PC 22:0

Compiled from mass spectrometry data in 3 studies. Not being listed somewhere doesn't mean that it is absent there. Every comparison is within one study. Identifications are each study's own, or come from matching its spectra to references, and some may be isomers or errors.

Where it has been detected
  kidney (Mus musculus) [1 study]
  lung (Mus musculus) [1 study]
  liver (Mus musculus) [1 study]
  brain (Mus musculus) [1 study]

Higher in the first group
  plasma of female mice with experimental autoimmune encephalomyelitis | lauric acid-rich diet vs normal chow, both with vehicle | 28x (n=9)